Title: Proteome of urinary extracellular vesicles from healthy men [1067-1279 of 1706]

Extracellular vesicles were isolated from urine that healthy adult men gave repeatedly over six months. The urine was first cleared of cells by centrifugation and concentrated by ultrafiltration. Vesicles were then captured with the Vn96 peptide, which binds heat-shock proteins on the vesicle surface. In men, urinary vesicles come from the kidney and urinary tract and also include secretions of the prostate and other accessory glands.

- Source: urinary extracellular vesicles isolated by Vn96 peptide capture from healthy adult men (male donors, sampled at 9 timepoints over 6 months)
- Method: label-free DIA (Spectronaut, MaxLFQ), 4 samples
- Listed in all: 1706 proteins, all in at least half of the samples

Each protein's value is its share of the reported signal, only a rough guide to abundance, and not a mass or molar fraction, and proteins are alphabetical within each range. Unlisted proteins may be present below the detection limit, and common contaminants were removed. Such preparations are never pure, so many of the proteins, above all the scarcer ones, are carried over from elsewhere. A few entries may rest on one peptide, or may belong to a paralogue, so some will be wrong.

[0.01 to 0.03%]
- Alpha-2-macroglobulin (A2M) [P01023]
- Lactosylceramide 4-alpha-galactosyltransferase (A4GALT) [Q9NPC4]
- Alanine--tRNA ligase, cytoplasmic (AARS1) [P49588]
- Aggrecan core protein (ACAN) [P16112]
- N-acyl-aromatic-L-amino acid amidohydrolase (carboxylate-forming) (ACY3) [Q96HD9]
- Alcohol dehydrogenase 6 (ADH6) [P28332]
- Adenylate kinase isoenzyme 1 (AK1) [P00568]
- Delta-1-pyrroline-5-carboxylate dehydrogenase, mitochondrial (ALDH4A1) [P30038]
- Methylmalonate-semialdehyde/malonate-semialdehyde dehydrogenase [acylating], mitochondrial (ALDH6A1) [Q02252]
- 2-aminomuconic semialdehyde dehydrogenase (ALDH8A1) [Q9H2A2]
- Fructose-bisphosphate aldolase C (ALDOC) [P09972]
- Polyunsaturated fatty acid lipoxygenase ALOX15B (ALOX15B) [O15296]
- Amphoterin-induced protein 2 (AMIGO2) [Q86SJ2]
- Protein amnionless (AMN) [Q9BXJ7]
- Angiopoietin-related protein 6 (ANGPTL6) [Q8NI99]
- Rabankyrin-5 (ANKFY1) [Q9P2R3]
- Annexin A2 (ANXA2) [P07355]
- Annexin A3 (ANXA3) [P12429]
- Aldehyde oxidase (AOX1) [Q06278]
- ATP synthase F(1) complex subunit alpha, mitochondrial (ATP5F1A) [P25705]
- ATP synthase peripheral stalk subunit b, mitochondrial (ATP5PB) [P24539]
- V-type proton ATPase subunit G 1 (ATP6V1G1) [O75348]
- Attractin (ATRN) [O75882]
- UDP-GalNAc:beta-1,3-N-acetylgalactosaminyltransferase 1 (B3GALNT1) [O75752]
- N-acetyllactosaminide beta-1,3-N-acetylglucosaminyltransferase 3 (B3GNT3) [Q9Y2A9]
- Apoptosis regulator BAX (BAX) [Q07812]
- BPI fold-containing family B member 1 (BPIFB1) [Q8TDL5]
- 3'(2'),5'-bisphosphate nucleotidase 1 (BPNT1) [O95861]
- Butyrophilin-like protein 3 (BTNL3) [Q6UXE8]
- Complement C1q tumor necrosis factor-related protein 5 (C1QTNF5) [Q9BXJ0]
- Complement C1r subcomponent (C1R) [P00736]
- Cell adhesion molecule 4 (CADM4) [Q8NFZ8]
- Calbindin (CALB1) [P05937]
- Cullin-associated NEDD8-dissociated protein 1 (CAND1) [Q86VP6]
- Adenylyl cyclase-associated protein 1 (CAP1) [Q01518]
- T-complex protein 1 subunit eta (CCT7) [Q99832]
- CD109 antigen (CD109) [Q6YHK3]
- Complement factor I (CFI) [P05156]
- Neural cell adhesion molecule L1-like protein (CHL1) [O00533]
- Charged multivesicular body protein 4a (CHMP4A) [Q9BY43]
- Carbohydrate sulfotransferase 10 (CHST10) [O43529]
- Claudin-10 (CLDN10) [P78369]
- Claudin-3 (CLDN3) [O15551]
- Clathrin heavy chain 1 (CLTC) [Q00610]
- Coatomer subunit epsilon (COPE) [O14579]
- COP9 signalosome complex subunit 8 (COPS8) [Q99627]
- Alpha-crystallin A chain (CRYAA) [P02489]
- Citrate synthase, mitochondrial (CS) [O75390]
- Cystathionine gamma-lyase (CTH) [P32929]
- CYFIP-related Rac1 interactor B (CYRIB) [Q9NUQ9]
- Dynactin subunit 3 (DCTN3) [O75935]
- Deoxyhypusine hydroxylase (DOHH) [Q9BU89]
- Protein DOP1B (DOP1B) [Q9Y3R5]
- Dual specificity protein phosphatase 3 (DUSP3) [P51452]
- Enoyl-CoA hydratase, mitochondrial (ECHS1) [P30084]
- Elongation factor 1-gamma (EEF1G) [P26641]
- Ephrin-B1 (EFNB1) [P98172]
- Peroxisomal bifunctional enzyme (EHHADH) [Q08426]
- Eukaryotic initiation factor 4A-I (EIF4A1) [P60842]
- Echinoderm microtubule-associated protein-like 2 (EML2) [O95834]
- Endonuclease domain-containing 1 protein (ENDOD1) [O94919]
- Glycerophosphocholine cholinephosphodiesterase ENPP6 (ENPP6) [Q6UWR7]
- Epithelial cell adhesion molecule (EPCAM) [P16422]
- Endoplasmic reticulum aminopeptidase 2 (ERAP2) [Q6P179]
- Electron transfer flavoprotein subunit alpha, mitochondrial (ETFA) [P13804]
- Fibulin-7 (FBLN7) [Q53RD9]
- Farnesyl pyrophosphate synthase (FDPS) [P14324]
- Fibroblast growth factor 9 (FGF9) [P31371]
- Peptidyl-prolyl cis-trans isomerase FKBP4 (FKBP4) [Q02790]
- Folate receptor alpha (FOLR1) [P15328]
- GDP-fucose protein O-fucosyltransferase 4 (FUT11) [Q495W5]
- UDP-glucose 4-epimerase (GALE) [Q14376]
- Growth arrest-specific protein 1 (GAS1) [P54826]
- Glycine amidinotransferase, mitochondrial (GATM) [P50440]
- 1,4-alpha-glucan-branching enzyme (GBE1) [Q04446]
- N-acetyllactosaminide beta-1,6-N-acetylglucosaminyl-transferase (GCNT2) [Q8N0V5]
- Glutamine synthetase (GLUL) [P15104]
- Mannose-1-phosphate guanylyltransferase catalytic subunit beta (GMPPB) [Q9Y5P6]
- GMP reductase 2 (GMPR2) [Q9P2T1]
- Guanine nucleotide-binding protein subunit alpha-14 (GNA14) [O95837]
- Golgin subfamily A member 7 (GOLGA7) [Q7Z5G4]
- Glutathione peroxidase 1 (GPX1) [P07203]
- Growth factor receptor-bound protein 2 (GRB2) [P62993]
- Histone H2B type 1-O (H2BC17) [P23527]
- Trifunctional enzyme subunit beta, mitochondrial (HADHB) [P55084]
- Heme-binding protein 1 (HEBP1) [Q9NRV9]
- Beta-hexosaminidase subunit beta (HEXB) [P07686]
- 3-hydroxyisobutyryl-CoA hydrolase, mitochondrial (HIBCH) [Q6NVY1]
- Adenosine 5'-monophosphoramidase HINT3 (HINT3) [Q9NQE9]
- Histamine N-methyltransferase (HNMT) [P50135]
- 4-hydroxy-2-oxoglutarate aldolase, mitochondrial (HOGA1) [Q86XE5]
- 4-hydroxyphenylpyruvate dioxygenase (HPD) [P32754]
- Heparan-sulfate 6-O-sulfotransferase 2 (HS6ST2) [Q96MM7]
- Heat shock 70 kDa protein 4 (HSPA4) [P34932]
- Hypoxia up-regulated protein 1 (HYOU1) [Q9Y4L1]
- Alpha-L-iduronidase (IDUA) [P35475]
- Insulin-like growth factor-binding protein 7 (IGFBP7) [Q16270]
- Immunoglobulin kappa variable 1-16 (IGKV1-16) [P04430]
- Immunoglobulin kappa variable 1-27 (IGKV1-27) [A0A075B6S5]
- Phosphatidylinositol polyphosphate 5-phosphatase type IV (INPP5E) [Q9NRR6]
- Ras GTPase-activating-like protein IQGAP1 (IQGAP1) [P46940]
- Junction plakoglobin (JUP) [P14923]
- Kinesin-1 heavy chain (KIF5B) [P33176]
- GTPase KRas (KRAS) [P01116]
- Kynurenine--oxoglutarate transaminase 3 (KYAT3) [Q6YP21]
- Neural cell adhesion molecule L1 (L1CAM) [P32004]
- Low-density lipoprotein receptor (LDLR) [P01130]
- Phospholysine phosphohistidine inorganic pyrophosphate phosphatase (LHPP) [Q9H008]
- Protein lin-7 homolog C (LIN7C) [Q9NUP9]
- Leucine-rich repeat-containing protein 38 (LRRC38) [Q5VT99]
- Leucine-rich repeat-containing protein 57 (LRRC57) [Q8N9N7]
- Tyrosine-protein kinase Lyn (LYN) [P07948]
- Epididymis-specific alpha-mannosidase (MAN2B2) [Q9Y2E5]
- S-adenosylmethionine synthase isoform type-2 (MAT2A) [P31153]
- Methionine adenosyltransferase 2 subunit beta (MAT2B) [Q9NZL9]
- Inositol oxygenase (MIOX) [Q9UGB7]
- Matrix metalloproteinase-17 (MMP17) [Q9ULZ9]
- Myeloperoxidase (MPO) [P05164]
- Methylthioribose-1-phosphate isomerase (MRI1) [Q9BV20]
- Myosin-9 (MYH9) [P35579]
- Myoferlin (MYOF) [Q9NZM1]
- N-acetyl-D-glucosamine kinase (NAGK) [Q9UJ70]
- Asparagine--tRNA ligase, cytoplasmic (NARS1) [O43776]
- NAD(P)H-hydrate epimerase (NAXE) [Q8NCW5]
- NHL repeat-containing protein 3 (NHLRC3) [Q5JS37]
- Protein Niban 2 (NIBAN2) [Q96TA1]
- Nidogen-2 (NID2) [Q14112]
- Nephrin (NPHS1) [O60500]
- Nephronectin (NPNT) [Q6UXI9]
- Oxidized purine nucleoside triphosphate hydrolase (NUDT1) [P36639]
- Diphosphoinositol polyphosphate phosphohydrolase 2 (NUDT4) [Q9NZJ9]
- Protein disulfide-isomerase (P4HB) [P07237]
- Platelet-activating factor acetylhydrolase IB subunit alpha1 (PAFAH1B3) [Q15102]
- Bifunctional phosphoribosylaminoimidazole carboxylase/phosphoribosylaminoimidazole succinocarboxamide synthetase (PAICS) [P22234]
- Peptidyl-glycine alpha-amidating monooxygenase (PAM) [P19021]
- Pappalysin-2 (PAPPA2) [Q9BXP8]
- Platelet-derived growth factor C (PDGFC) [Q9NRA1]
- Protein disulfide-isomerase A3 (PDIA3) [P30101]
- Pyridoxal kinase (PDXK) [O00764]
- ATP-dependent 6-phosphofructokinase, liver type (PFKL) [P17858]
- Post-GPI attachment to proteins factor 6 (PGAP6) [Q9HCN3]
- Perilipin-3 (PLIN3) [O60664]
- Plastin-3 (PLS3) [P13797]
- Inorganic pyrophosphatase (PPA1) [Q15181]
- Protein phosphatase 1A (PPM1A) [P35813]
- Protein phosphatase 1 regulatory subunit 7 (PPP1R7) [Q15435]
- Serine/threonine-protein phosphatase 2A 55 kDa regulatory subunit B alpha isoform (PPP2R2A) [P63151]
- Serine/threonine-protein phosphatase 2B catalytic subunit beta isoform (PPP3CB) [P16298]
- 5'-AMP-activated protein kinase catalytic subunit alpha-1 (PRKAA1) [Q13131]
- cAMP-dependent protein kinase type II-alpha regulatory subunit (PRKAR2A) [P13861]
- Proteasome subunit beta type-4 (PSMB4) [P28070]
- 26S proteasome regulatory subunit 10B (PSMC6) [P62333]
- 26S proteasome non-ATPase regulatory subunit 11 (PSMD11) [O00231]
- 26S proteasome non-ATPase regulatory subunit 14 (PSMD14) [O00487]
- Receptor-type tyrosine-protein phosphatase S (PTPRS) [Q13332]
- Ras-related protein Rab-5A (RAB5A) [P20339]
- Ras-related protein Rab-8B (RAB8B) [Q92930]
- Ras-related protein Rab-9A (RAB9A) [P51151]
- Ras-related C3 botulinum toxin substrate 2 (RAC2) [P15153]
- Serine hydrolase RBBP9 (RBBP9) [O75884]
- Lithostathine-1-alpha (REG1A) [P05451]
- Resistin (RETN) [Q9HD89]
- Rho-related GTP-binding protein RhoG (RHOG) [P84095]
- 2-iminobutanoate/2-iminopropanoate deaminase (RIDA) [P52758]
- RILP-like protein 2 (RILPL2) [Q969X0]
- Small ribosomal subunit protein eS19 (RPS19) [P39019]
- Secernin-2 (SCRN2) [Q96FV2]
- Semaphorin-3C (SEMA3C) [Q99985]
- Semaphorin-5A (SEMA5A) [Q13591]
- Selenide, water dikinase 2 (SEPHS2) [Q99611]
- Leukocyte elastase inhibitor (SERPINB1) [P30740]
- Pulmonary surfactant-associated protein B (SFTPB) [P07988]
- SH3 domain-binding protein 4 (SH3BP4) [Q9P0V3]
- Endophilin-A2 (SH3GL1) [Q99961]
- Nucleotide exchange factor SIL1 (SIL1) [Q9H173]
- Solute carrier family 2, facilitated glucose transporter member 9 (SLC2A9) [Q9NRM0]
- STE20-like serine/threonine-protein kinase (SLK) [Q9H2G2]
- Small integral membrane protein 5 (SMIM5) [Q71RC9]
- C-Jun-amino-terminal kinase-interacting protein 4 (SPAG9) [O60271]
- STAM-binding protein (STAMBP) [O95630]
- STE20-related kinase adapter protein beta (STRADB) [Q9C0K7]
- Sulfotransferase 1A1 (SULT1A1) [P50225]
- Synaptotagmin-like protein 4 (SYTL4) [Q96C24]
- Serine/threonine-protein kinase TAO1 (TAOK1) [Q7L7X3]
- Threonine--tRNA ligase 1, cytoplasmic (TARS1) [P26639]
- TBC1 domain family member 24 (TBC1D24) [Q9ULP9]
- T-complex protein 1 subunit alpha (TCP1) [P17987]
- Transferrin receptor protein 1 (TFRC) [P02786]
- Target of Myb1 membrane trafficking protein (TOM1) [O60784]
- TOM1-like protein 1 (TOM1L1) [O75674]
- Cdc42-interacting protein 4 (TRIP10) [Q15642]
- Translin (TSN) [Q15631]
- Twinfilin-1 (TWF1) [Q12792]
- Thioredoxin-like protein 1 (TXNL1) [O43396]
- UL16-binding protein 3 (ULBP3) [Q9BZM4]
- Uroplakin-3b (UPK3B) [Q9BT76]
- Guanine nucleotide exchange factor VAV3 (VAV3) [Q9UKW4]
- Vacuolar protein sorting-associated protein 26A (VPS26A) [O75436]
- Vacuolar protein sorting-associated protein 35 (VPS35) [Q96QK1]
- Vacuolar protein-sorting-associated protein 36 (VPS36) [Q86VN1]

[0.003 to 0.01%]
- ATP-citrate synthase (ACLY) [P53396]
- Adenylosuccinate synthetase isozyme 2 (ADSS2) [P30520]
- Ester hydrolase C11orf54 (C11orf54) [Q9H0W9]
- Cathepsin O (CTSO) [P43234]
- Eukaryotic translation initiation factor 3 subunit K (EIF3K) [Q9UBQ5]
- Aspartate aminotransferase, mitochondrial (GOT2) [P00505]
- Gasdermin-E (GSDME) [O60443]
- Malectin (MLEC) [Q14165]
- Alpha-1-acid glycoprotein 2 (ORM2) [P19652]
- Peroxisomal membrane protein 11B (PEX11B) [O96011]
- Phosphomannomutase 2 (PMM2) [O15305]
- Serpin B5 (SERPINB5) [P36952]
- Sorting nexin-2 (SNX2) [O60749]